**Homo sapiens GRM7 (Metabotropic glutamate receptor 7) [Q14831]**

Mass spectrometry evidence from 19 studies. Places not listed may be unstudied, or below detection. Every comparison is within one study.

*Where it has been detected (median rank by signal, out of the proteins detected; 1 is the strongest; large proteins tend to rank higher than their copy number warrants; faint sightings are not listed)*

- prefrontal cortex — no. 2500 of 8500 (1 study)
- white matter — no. 2700 of 6900 (1 study)
- hippocampal graft (Homo sapiens with Mus musculus) — no. 3300 of 7600 (1 study)
- frontal cortex — no. 2500 of 4100 (1 study)
- CA1 region of hippocampus — no. 3000 of 5300 (1 study)
- cerebral cortex — no. 3300 of 5600 (3 studies, 3000 to 4000)
- substantia nigra — no. 3100 of 5000 (2 studies, 2900 to 3400)
- hippocampus — no. 3200 of 5000 (2 studies, 3100 to 3300)
- iPSC-derived cortical neurons — no. 3100 of 4600 (1 study)
- temporal cortex — no. 3600 of 5300 (1 study)
- iPSC-derived dopaminergic neurons — no. 5900 of 8800 (1 study)

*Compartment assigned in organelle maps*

- plasma membrane — iNeurons

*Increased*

- cortical organoids (IDMA medium) vs undifferentiated iPSCs, in 10-week cortical organoids differentiated from human induced pluripotent stem cells vs human induced pluripotent stem cells (UCLiOO017-A-1 line): quantified only in IDMA organoid (n=3)
- cortical organoids (BrainPhys medium) vs undifferentiated iPSCs, in 10-week cortical organoids differentiated from human induced pluripotent stem cells vs human induced pluripotent stem cells (UCLiOO017-A-1 line): quantified only in BrainPhys organoid (n=3)
- day 14 of neuronal induction vs undifferentiated iPSCs, in human iPSC-derived cells carrying doxycycline-inducible NGN2, cultured feeder-free: quantified only in Day 14 neurons (n=3)
- day 7 of neuronal differentiation vs undifferentiated iPSCs, in human KOLF2.1J iPSCs differentiated into neurons in culture: 20× (n=5)
- day 14 of neuronal differentiation vs undifferentiated iPSCs, in human KOLF2.1J iPSCs differentiated into neurons in culture: 8.7× (n=5)
- day 21 of neuronal differentiation vs undifferentiated iPSCs, in human KOLF2.1J iPSCs differentiated into neurons in culture: 22× (n=5)
- day 28 of neuronal differentiation vs undifferentiated iPSCs, in human KOLF2.1J iPSCs differentiated into neurons in culture: 28× (n=5)

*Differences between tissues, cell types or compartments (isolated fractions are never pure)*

- density fraction 4 (endo-lysosomal-enriched EVs) vs fraction 1 (plasma membrane-enriched EVs), in extracellular vesicles isolated by density gradient from postmortem brain tissue of individuals with Alzheimer's disease: 1.8× lower (n=8)
- density fraction 8 vs fraction 1, in extracellular vesicles isolated by density gradient from postmortem brain tissue of individuals with Alzheimer's disease: 2.7× lower (n=5)